Title: MIN6 insulinoma cell proteome after lean-mouse adipocyte vesicles (ultracentrifugation) versus vehicle

Heavy-isotope-labelled mouse MIN6 insulinoma cells were exposed for 6 hours to extracellular vesicles from fat cells of lean chow-fed mice, isolated by differential ultracentrifugation, or to PBS. The comparison covers only heavy-labelled proteins synthesised by the MIN6 cells, not those carried in by the vesicles.

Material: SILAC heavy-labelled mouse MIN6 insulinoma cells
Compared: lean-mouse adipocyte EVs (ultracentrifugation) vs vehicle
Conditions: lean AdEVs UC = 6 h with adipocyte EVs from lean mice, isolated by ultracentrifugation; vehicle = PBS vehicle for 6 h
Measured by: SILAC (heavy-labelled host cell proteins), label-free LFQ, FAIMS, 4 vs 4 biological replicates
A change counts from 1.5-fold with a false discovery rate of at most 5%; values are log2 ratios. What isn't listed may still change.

Of 2779 proteins compared, 134 were higher and 109 lower in “lean AdEVs UC” than in “vehicle”.

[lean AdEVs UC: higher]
Psmg4 (Proteasome assembly chaperone 4) [P0C7N9]  +1.5, 4/4 agree
Nudt11/Nudt10 (Diphosphoinositol polyphosphate phosphohydrolase 3-beta) [P0C028]  +1.3, 4/4 agree
Uchl3/Uchl4 (Ubiquitin carboxyl-terminal hydrolase isozyme L3) [Q9JKB1]  +1.3, 4/4 agree
Mt1 (Metallothionein-1) [P02802]  +1.2, 2/2 agree
Sord (Sorbitol dehydrogenase) [Q64442]  +1.1, 4/4 agree
Gstm5 (Glutathione S-transferase Mu 5) [P48774]  +1.1, 4/4 agree
Lmo7 (LIM domain only 7) [E9PYF4]  +1.1, 4/4 agree
Pdlim5 (PDZ and LIM domain protein 5) [Q8CI51]  +1.1, 4/4 agree
Trmt6 (tRNA (adenine(58)-N(1))-methyltransferase non-catalytic subunit TRM6) [Q8CE96]  +1.1, 2/2 agree
Cryz (Quinone oxidoreductase) [P47199]  +1.1, 4/4 agree
Bag3 (BAG family molecular chaperone regulator 3) [Q9JLV1]  +1.1, 4/4 agree
Syne1 (Nesprin-1) [Q6ZWR6]  +1.0, 4/4 agree
Ddt (D-dopachrome decarboxylase) [O35215]  +1.0, 4/4 agree
Tollip (Toll-interacting protein) [Q9QZ06]  +1.0, 4/4 agree
Nme3 (Nucleoside diphosphate kinase 3) [Q9WV85]  +1.0, 3/3 agree
Pitpna (Phosphatidylinositol transfer protein alpha isoform) [P53810]  +1.0, 4/4 agree
Taok3 (Serine/threonine-protein kinase TAO3) [Q8BYC6]  +1.0, 4/4 agree
Akr1a1 (Aldo-keto reductase family 1 member A1) [Q9JII6]  +1.0, 4/4 agree
Qdpr (Dihydropteridine reductase) [Q8BVI4]  +0.9, 2/2 agree
Arpin (Arpin) [Q9D0A3]  +0.9, 4/4 agree
Ubqln2 (Ubiquilin-2) [Q9QZM0]  +0.9, 4/4 agree
Tbca (Tubulin-specific chaperone A) [P48428]  +0.9, 4/4 agree
Cfl2 (Cofilin-2) [P45591]  +0.9, 4/4 agree
Ptpn23 (Tyrosine-protein phosphatase non-receptor type 23) [Q6PB44]  +0.9, 4/4 agree
Map2 (Microtubule-associated protein 2) [P20357]  +0.9, 4/4 agree
Celf2 (CUGBP Elav-like family member 2) [Q9Z0H4]  +0.9, 3/3 agree
Ggact (Gamma-glutamylaminecyclotransferase) [Q923B0]  +0.9, 4/4 agree
Nbea (Neurobeachin) [Q9EPN1]  +0.9, 4/4 agree
Fubp1 (Far upstream element-binding protein 1) [Q91WJ8]  +0.9, 4/4 agree
Ythdf3 (YTH domain-containing family protein 3) [Q8BYK6]  +0.9, 4/4 agree
Glo1 (Lactoylglutathione lyase) [Q9CPU0]  +0.9, 4/4 agree
Tmem120b (Transmembrane protein 120B) [Q3TA38]  +0.9, 4/4 agree
Ptpn11 (Tyrosine-protein phosphatase non-receptor type 11) [P35235]  +0.9, 4/4 agree
Arfgap1 (ADP-ribosylation factor GTPase-activating protein 1) [Q9EPJ9]  +0.8, 4/4 agree
Acat2 (Acetyl-CoA acetyltransferase, cytosolic) [Q8CAY6]  +0.8, 4/4 agree
Bola2 (BolA-like protein 2) [Q8BGS2]  +0.8, 2/2 agree
Pebp1 (Phosphatidylethanolamine-binding protein 1) [P70296]  +0.8, 4/4 agree
Cks2 (Cyclin-dependent kinases regulatory subunit 2) [P56390]  +0.8, 4/4 agree
Mt2 (Metallothionein-2) [P02798]  +0.8, 3/3 agree
Mvp (Major vault protein) [Q9EQK5]  +0.8, 4/4 agree
Adss2 (Adenylosuccinate synthetase isozyme 2) [P46664]  +0.8, 4/4 agree
Sra1 (Steroid receptor RNA activator 1) [Q80VJ2]  +0.8, 4/4 agree
Pspc1 (Paraspeckle component 1) [Q8R326]  +0.8, 4/4 agree
Park7 (Parkinson disease protein 7 homolog) [Q99LX0]  +0.8, 4/4 agree
Nr4a2 (Nuclear receptor subfamily 4 group A member 2) [Q06219]  +0.8, 4/4 agree
Bin1 (Myc box-dependent-interacting protein 1) [O08539]  +0.8, 4/4 agree
Zpr1 (Zinc finger protein ZPR1) [Q62384]  +0.8, 4/4 agree
Ugp2 (UTP--glucose-1-phosphate uridylyltransferase) [Q91ZJ5]  +0.8, 4/4 agree
Ppp1r1a (Protein phosphatase 1 regulatory subunit 1A) [Q9ERT9]  +0.8, 4/4 agree
Aldoc (Fructose-bisphosphate aldolase C) [P05063]  +0.8, 4/4 agree
Phpt1 (14 kDa phosphohistidine phosphatase) [Q9DAK9]  +0.8, 4/4 agree
Adprs (ADP-ribosylhydrolase ARH3) [Q8CG72]  +0.8, 4/4 agree
Skp1 (S-phase kinase-associated protein 1) [Q9WTX5]  +0.8, 4/4 agree
Tial1 (Nucleolysin TIAR) [P70318]  +0.8, 4/4 agree
Afdn (Afadin) [Q9QZQ1]  +0.8, 4/4 agree
Eif5a/Eif5a2 (Eukaryotic translation initiation factor 5A-1) [P63242]  +0.8, 4/4 agree
Hdhd2 (Haloacid dehalogenase-like hydrolase domain-containing protein 2) [Q3UGR5]  +0.8, 4/4 agree
Ezr (Ezrin) [P26040]  +0.8, 4/4 agree
Adsl (Adenylosuccinate lyase) [P54822]  +0.8, 4/4 agree
Ift25 (Intraflagellar transport protein 25 homolog) [Q9D6H2]  +0.8, 3/3 agree
Lta4h (Leukotriene A-4 hydrolase) [P24527]  +0.8, 4/4 agree
Ywhag (14-3-3 protein gamma) [P61982]  +0.8, 4/4 agree
Grhpr (Glyoxylate reductase/hydroxypyruvate reductase) [Q91Z53]  +0.8, 4/4 agree
Maged1 (Melanoma-associated antigen D1) [Q9QYH6]  +0.8, 4/4 agree
As3mt (Arsenite methyltransferase) [Q91WU5]  +0.8, 4/4 agree
Snap91 (Clathrin coat assembly protein AP180) [Q61548]  +0.8, 4/4 agree
Enah (Protein enabled homolog) [Q03173]  +0.8, 4/4 agree
Ptprf (Receptor-type tyrosine-protein phosphatase F) [A2A8L5]  +0.8, 4/4 agree
Tagln2 (Transgelin-2) [Q9WVA4]  +0.8, 4/4 agree
Pafah1b3 (Platelet-activating factor acetylhydrolase IB subunit alpha1) [Q61205]  +0.8, 4/4 agree
Ide (Insulin-degrading enzyme) [Q9JHR7]  +0.7, 4/4 agree
Bag6 (Large proline-rich protein BAG6) [Q9Z1R2]  +0.7, 4/4 agree
Xpnpep1 (Xaa-Pro aminopeptidase 1) [Q6P1B1]  +0.7, 4/4 agree
Gfus (GDP-L-fucose synthase) [P23591]  +0.7, 4/4 agree
Tsnax (Translin-associated protein X) [Q9QZE7]  +0.7, 4/4 agree
Mdh1 (Malate dehydrogenase, cytoplasmic) [P14152]  +0.7, 4/4 agree
Edf1 (Endothelial differentiation-related factor 1) [Q9JMG1]  +0.7, 4/4 agree
Trmt5 (tRNA (guanine(37)-N(1))-methyltransferase) [Q9D0C4]  +0.7, 3/3 agree
Me1 (NADP-dependent malic enzyme) [P06801]  +0.7, 4/4 agree
Ppp1r8 (Nuclear inhibitor of protein phosphatase 1) [Q8R3G1]  +0.7, 4/4 agree
Vcl (Vinculin) [Q64727]  +0.7, 4/4 agree
Khdc4 (KH homology domain-containing protein 4) [Q3TCX3]  +0.7, 2/2 agree
Pgd (6-phosphogluconate dehydrogenase, decarboxylating) [Q9DCD0]  +0.7, 4/4 agree
Psmb7 (Proteasome subunit beta type-7) [P70195]  +0.7, 4/4 agree
Gdi1 (Rab GDP dissociation inhibitor alpha) [P50396]  +0.7, 4/4 agree
Pls3 (Plastin-3) [Q99K51]  +0.7, 4/4 agree
Pgam1 (Phosphoglycerate mutase 1) [Q9DBJ1]  +0.7, 4/4 agree
Prdx6 (Peroxiredoxin-6) [O08709]  +0.7, 4/4 agree
Acbd3 (Golgi resident protein GCP60) [Q8BMP6]  +0.7, 4/4 agree
Blvrb (Flavin reductase (NADPH)) [Q923D2]  +0.7, 4/4 agree
Psmc1 (26S proteasome regulatory subunit 4) [P62192]  +0.7, 4/4 agree
Ywhab (14-3-3 protein beta/alpha) [Q9CQV8]  +0.7, 4/4 agree
Dnaja4 (DnaJ homolog subfamily A member 4) [Q9JMC3]  +0.7, 4/4 agree
Gmppb (Mannose-1-phosphate guanylyltransferase catalytic subunit beta) [Q8BTZ7]  +0.7, 4/4 agree
Scfd1 (Sec1 family domain-containing protein 1) [Q8BRF7]  +0.7, 4/4 agree
Otub1 (Ubiquitin thioesterase OTUB1) [Q7TQI3]  +0.7, 4/4 agree
Ywhah (14-3-3 protein eta) [P68510]  +0.7, 4/4 agree
Apip (Methylthioribulose-1-phosphate dehydratase) [Q9WVQ5]  +0.7, 4/4 agree
Slc30a8 (Proton-coupled zinc antiporter SLC30A8) [Q8BGG0]  +0.7, 3/3 agree
Nploc4 (Nuclear protein localization protein 4 homolog) [P60670]  +0.7, 4/4 agree
Serbp1 (SERPINE1 mRNA-binding protein 1) [Q9CY58]  +0.7, 4/4 agree
Cstb (Cystatin-B) [Q62426]  +0.7, 4/4 agree
Lactb2 (Endoribonuclease LACTB2) [Q99KR3]  +0.7, 4/4 agree
Pdxk (Pyridoxal kinase) [Q8K183]  +0.7, 4/4 agree
Caprin1 (Caprin-1) [Q60865]  +0.7, 4/4 agree
Hnrnpa1 (Heterogeneous nuclear ribonucleoprotein A1) [P49312]  +0.7, 4/4 agree
Cap1 (Adenylyl cyclase-associated protein 1) [P40124]  +0.6, 4/4 agree
Cdkn1b (Cyclin-dependent kinase inhibitor 1B) [P46414]  +0.6, 4/4 agree
Gpi (Glucose-6-phosphate isomerase) [P06745]  +0.6, 4/4 agree
Bola1 (BolA-like protein 1) [Q9D8S9]  +0.6, 4/4 agree
Myg1 (MYG1 exonuclease) [Q9JK81]  +0.6, 4/4 agree
Npepl1 (Probable aminopeptidase NPEPL1) [Q6NSR8]  +0.6, 4/4 agree
Stxbp2 (Syntaxin-binding protein 2) [Q64324]  +0.6, 4/4 agree
Fkbp3 (Peptidyl-prolyl cis-trans isomerase FKBP3) [Q62446]  +0.6, 4/4 agree
Gys1 (Glycogen [starch] synthase, muscle) [Q9Z1E4]  +0.6, 4/4 agree
Hspa1a/Hspa1b (Heat shock 70 kDa protein 1A) [Q61696]  +0.6, 4/4 agree
Pnp (Purine nucleoside phosphorylase) [P23492]  +0.6, 4/4 agree
Amph (Amphiphysin) [Q7TQF7]  +0.6, 4/4 agree
Isyna1 (Inositol-3-phosphate synthase 1) [Q9JHU9]  +0.6, 4/4 agree
Psmb3 (Proteasome subunit beta type-3) [Q9R1P1]  +0.6, 4/4 agree
Fdps (Farnesyl pyrophosphate synthase) [Q920E5]  +0.6, 4/4 agree
Poldip3 (Polymerase delta-interacting protein 3) [Q8BG81]  +0.6, 4/4 agree
Aip (AH receptor-interacting protein) [O08915]  +0.6, 4/4 agree
Nampt (Nicotinamide phosphoribosyltransferase) [Q99KQ4]  +0.6, 4/4 agree
Nudt16l1 (Tudor-interacting repair regulator protein) [Q8VHN8]  +0.6, 4/4 agree
Crybb3 (Beta-crystallin B3) [Q9JJU9]  +0.6, 4/4 agree
Coro1b (Coronin-1B) [Q9WUM3]  +0.6, 4/4 agree
Acy1 (Aminoacylase-1) [Q99JW2]  +0.6, 4/4 agree
Lasp1 (LIM and SH3 domain protein 1) [Q61792]  +0.6, 4/4 agree
Serpinb8 (Serpin B8) [O08800]  +0.6, 4/4 agree
Ddi2 (Protein DDI1 homolog 2) [A2ADY9]  +0.6, 4/4 agree
Tes (Testin) [P47226]  +0.6, 4/4 agree
Dpp3 (Dipeptidyl peptidase 3) [Q99KK7]  +0.6, 4/4 agree
Amdhd2 (N-acetylglucosamine-6-phosphate deacetylase) [Q8JZV7]  +0.6, 4/4 agree

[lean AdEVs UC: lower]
Sumo3 (Small ubiquitin-related modifier 3) [Q9Z172]  -2.0, 2/2 agree
Dnajc3 (DnaJ homolog subfamily C member 3) [Q91YW3]  -1.7, 4/4 agree
Atp5me (ATP synthase F(0) complex subunit e, mitochondrial) [Q06185]  -1.3, 3/3 agree
Anp32b (Acidic leucine-rich nuclear phosphoprotein 32 family member B) [Q9EST5]  -1.1, 2/2 agree
Bpnt2 (Golgi-resident adenosine 3',5'-bisphosphate 3'-phosphatase) [Q80V26]  -1.0, 4/4 agree
Fam3c (Protein FAM3C) [Q91VU0]  -1.0, 4/4 agree
H1-3 (Histone H1.3) [P43277]  -1.0, 4/4 agree
Tgoln1/Tgoln2 (Trans-Golgi network integral membrane protein 1) [Q62313]  -1.0, 4/4 agree
Vma21 (Vacuolar ATPase assembly integral membrane protein Vma21) [Q78T54]  -1.0, 3/3 agree
Gpc4 (Glypican-4) [P51655]  -1.0, 4/4 agree
Fam20b (Glycosaminoglycan xylosylkinase) [Q8VCS3]  -1.0, 3/3 agree
Fundc2 (FUN14 domain-containing protein 2) [Q9D6K8]  -0.9, 2/2 agree
Atp2b1 (Plasma membrane calcium-transporting ATPase 1) [G5E829]  -0.9, 4/4 agree
Gdpd1 (Lysophospholipase D GDPD1) [Q9CRY7]  -0.9, 4/4 agree
Ptms (Parathymosin) [Q9D0J8]  -0.9, 4/4 agree
Alg5 (Dolichyl-phosphate beta-glucosyltransferase) [Q9DB25]  -0.9, 3/3 agree
Wdr75 (WD repeat-containing protein 75) [Q3U821]  -0.9, 3/3 agree
Hm13 (Signal peptide peptidase) [Q9D8V0]  -0.9, 4/4 agree
Atp11c (Phospholipid-transporting ATPase 11C) [Q9QZW0]  -0.9, 2/2 agree
Ndufa13 (NADH dehydrogenase [ubiquinone] 1 alpha subcomplex subunit 13) [Q9ERS2]  -0.9, 3/3 agree
Vdac3 (Non-selective voltage-gated ion channel VDAC3) [Q60931]  -0.9, 4/4 agree
Mmgt1 (ER membrane protein complex subunit 5) [Q8K273]  -0.9, 3/3 agree
Fkbp11 (Peptidyl-prolyl cis-trans isomerase FKBP11) [Q9D1M7]  -0.8, 4/4 agree
Sfxn3 (Sideroflexin-3) [Q91V61]  -0.8, 4/4 agree
Srrm1 (Serine/arginine repetitive matrix protein 1) [Q52KI8]  -0.8, 4/4 agree
Rps16 (Small ribosomal subunit protein uS9) [P14131]  -0.8, 4/4 agree
Spcs2 (Signal peptidase complex subunit 2) [Q9CYN2]  -0.8, 4/4 agree
Rpl36a (Large ribosomal subunit protein eL42) [P83882]  -0.8, 3/3 agree
Atg7 (Ubiquitin-like modifier-activating enzyme ATG7) [Q9D906]  -0.8, 3/3 agree
Atp5f1c (ATP synthase F(1) complex subunit gamma, mitochondrial) [Q91VR2]  -0.8, 4/4 agree
Man1a2 (Mannosyl-oligosaccharide 1,2-alpha-mannosidase IB) [P39098]  -0.8, 2/2 agree
Atp5f1b (ATP synthase F(1) complex catalytic subunit beta, mitochondrial) [P56480]  -0.8, 4/4 agree
Rab6a (Ras-related protein Rab-6A) [P35279]  -0.8, 4/4 agree
Tmed7 (Transmembrane emp24 domain-containing protein 7) [D3YZZ5]  -0.8, 4/4 agree
Rps2 (Small ribosomal subunit protein uS5) [P25444]  -0.8, 4/4 agree
Hsd17b12 (Very-long-chain 3-oxoacyl-CoA reductase) [O70503]  -0.8, 4/4 agree
Tuba4a (Tubulin alpha-4A chain) [P68368]  -0.8, 4/4 agree
H2az2/H2az1 (Histone H2A.V) [Q3THW5]  -0.8, 4/4 agree
Hmgb3 (High mobility group protein B3) [O54879]  -0.8, 4/4 agree
H2ac12/H2aj/H2ac15/… (Histone H2A type 1-H) [Q8CGP6]  -0.8, 4/4 agree
Extl2 (Exostosin-like 2) [Q9ES89]  -0.7, 3/3 agree
Tmed10 (Transmembrane emp24 domain-containing protein 10) [Q9D1D4]  -0.7, 4/4 agree
Ergic3 (Endoplasmic reticulum-Golgi intermediate compartment protein 3) [Q9CQE7]  -0.7, 4/4 agree
Vdac1 (Non-selective voltage-gated ion channel VDAC1) [Q60932]  -0.7, 4/4 agree
Aldh18a1 (Delta-1-pyrroline-5-carboxylate synthase) [Q9Z110]  -0.7, 4/4 agree
Pcyt1a/Pcyt1b (Choline-phosphate cytidylyltransferase A) [P49586]  -0.7, 4/4 agree
Maob (Amine oxidase [flavin-containing] B) [Q8BW75]  -0.7, 4/4 agree
Mrps23 (Small ribosomal subunit protein mS23) [Q8VE22]  -0.7, 4/4 agree
Gramd2b (GRAM domain-containing protein 2B) [Q6PEM6]  -0.7, 4/4 agree
Pdia6 (Protein disulfide-isomerase A6) [Q922R8]  -0.7, 4/4 agree
Nnt (NAD(P) transhydrogenase, mitochondrial) [Q61941]  -0.7, 4/4 agree
Nt5dc2 (5'-nucleotidase domain containing 2) [Q91X76]  -0.7, 4/4 agree
Hapln4 (Hyaluronan and proteoglycan link protein 4) [Q80WM4]  -0.7, 3/3 agree
Slc3a2 (Amino acid transporter heavy chain SLC3A2) [P10852]  -0.7, 4/4 agree
Macroh2a1 (Core histone macro-H2A.1) [Q9QZQ8]  -0.7, 4/4 agree
Atp5f1a (ATP synthase F(1) complex subunit alpha, mitochondrial) [Q03265]  -0.7, 4/4 agree
Sfxn1 (Sideroflexin-1) [Q99JR1]  -0.7, 4/4 agree
Bmp1 (Bone morphogenetic protein 1) [P98063]  -0.7, 4/4 agree
Atp2a3 (Sarcoplasmic/endoplasmic reticulum calcium ATPase 3) [Q64518]  -0.7, 4/4 agree
Tm9sf2 (Transmembrane 9 superfamily member 2) [P58021]  -0.7, 4/4 agree
Cisd2 (CDGSH iron-sulfur domain-containing protein 2) [Q9CQB5]  -0.7, 3/3 agree
Rpl27 (Large ribosomal subunit protein eL27) [P61358]  -0.7, 4/4 agree
Ascc1 (Activating signal cointegrator 1 complex subunit 1) [Q9D8Z1]  -0.7, 4/4 agree
Hspd1 (60 kDa heat shock protein, mitochondrial) [P63038]  -0.7, 4/4 agree
Cox6c (Cytochrome c oxidase subunit 6C) [Q9CPQ1]  -0.7, 4/4 agree
Ssr4 (Translocon-associated protein subunit delta) [Q62186]  -0.7, 4/4 agree
Rpl6 (Large ribosomal subunit protein eL6) [P47911]  -0.7, 4/4 agree
Mesd (LRP chaperone MESD) [Q9ERE7]  -0.7, 4/4 agree
Fam20c (Extracellular serine/threonine protein kinase FAM20C) [Q5MJS3]  -0.7, 4/4 agree
Anxa6 (Annexin A6) [P14824]  -0.7, 4/4 agree
Apmap (Adipocyte plasma membrane-associated protein) [Q9D7N9]  -0.7, 4/4 agree
Shmt2 (Serine hydroxymethyltransferase, mitochondrial) [Q9CZN7]  -0.7, 4/4 agree
Mrps24 (Small ribosomal subunit protein uS3m) [Q9CQV5]  -0.7, 3/3 agree
Rpl30 (Large ribosomal subunit protein eL30) [P62889]  -0.7, 3/3 agree
Atp1a1 (Sodium/potassium-transporting ATPase subunit alpha-1) [Q8VDN2]  -0.7, 4/4 agree
Rpl14 (Large ribosomal subunit protein eL14) [Q9CR57]  -0.7, 4/4 agree
Hyou1 (Hypoxia up-regulated protein 1) [Q9JKR6]  -0.7, 4/4 agree
Cyp20a1 (Cytochrome P450 20A1) [Q8BKE6]  -0.7, 4/4 agree
Anxa11 (Annexin A11) [P97384]  -0.7, 4/4 agree
Arl1 (ADP-ribosylation factor-like protein 1) [P61211]  -0.7, 4/4 agree
Pdia5 (Protein disulfide-isomerase A5) [Q921X9]  -0.7, 4/4 agree
Me2 (NAD-dependent malic enzyme, mitochondrial) [Q99KE1]  -0.7, 4/4 agree
Ppib (Peptidyl-prolyl cis-trans isomerase B) [P24369]  -0.6, 4/4 agree
H1-0 (Histone H1.0) [P10922]  -0.6, 4/4 agree
Ppt1 (Palmitoyl-protein thioesterase 1) [O88531]  -0.6, 3/3 agree
Uqcrc2 (Cytochrome b-c1 complex subunit 2, mitochondrial) [Q9DB77]  -0.6, 4/4 agree
Nucb2 (Nucleobindin-2) [P81117]  -0.6, 4/4 agree
Ndufa2 (NADH dehydrogenase [ubiquinone] 1 alpha subcomplex subunit 2) [Q9CQ75]  -0.6, 4/4 agree
Pigk (GPI-anchor transamidase) [Q9CXY9]  -0.6, 4/4 agree
Rcc2 (Protein RCC2) [Q8BK67]  -0.6, 4/4 agree
Slc38a10 (Solute carrier family 38 member 10) [Q5I012]  -0.6, 4/4 agree
Hspa5 (Endoplasmic reticulum chaperone BiP) [P20029]  -0.6, 4/4 agree
Pccb (Propionyl-CoA carboxylase beta chain, mitochondrial) [Q99MN9]  -0.6, 4/4 agree
P10404 (MLV-related proviral Env polyprotein)  -0.6, 4/4 agree
Rps3 (Small ribosomal subunit protein uS3) [P62908]  -0.6, 4/4 agree
Ssr3 (Translocon-associated protein subunit gamma) [Q9DCF9]  -0.6, 4/4 agree
Csnk2b (Casein kinase II subunit beta) [P67871]  -0.6, 4/4 agree
Pdia3 (Protein disulfide-isomerase A3) [P27773]  -0.6, 4/4 agree
Cyb5b (Cytochrome b5 type B) [Q9CQX2]  -0.6, 4/4 agree
Lrrc59 (Leucine-rich repeat-containing protein 59) [Q922Q8]  -0.6, 4/4 agree
Ppp6c (Serine/threonine-protein phosphatase 6 catalytic subunit) [Q9CQR6]  -0.6, 4/4 agree
Gfm1 (Elongation factor G, mitochondrial) [Q8K0D5]  -0.6, 4/4 agree
Slc25a13 (Electrogenic aspartate/glutamate antiporter SLC25A13, mitochondrial) [Q9QXX4]  -0.6, 4/4 agree
Mtco2 (Cytochrome c oxidase subunit 2) [P00405]  -0.6, 4/4 agree
Nceh1 (Neutral cholesterol ester hydrolase 1) [Q8BLF1]  -0.6, 4/4 agree
Sdhb (Succinate dehydrogenase [ubiquinone] iron-sulfur subunit, mitochondrial) [Q9CQA3]  -0.6, 4/4 agree
Prom1 (Prominin-1) [O54990]  -0.6, 4/4 agree
Mdh2 (Malate dehydrogenase, mitochondrial) [P08249]  -0.6, 4/4 agree
Eif3f (Eukaryotic translation initiation factor 3 subunit F) [Q9DCH4]  -0.6, 4/4 agree

SUMO3 and DnaJC3 show the largest decreases, and several ER and secretory-pathway proteins (signal peptidase subunit 2, signal peptide peptidase, HYOU1, FKBP11, ALG5) are modestly lower. Increases include metallothionein-1 and reductases and detoxifying enzymes such as quinone oxidoreductase, aldo-keto reductase 1A1 and glutathione S-transferase Mu 5.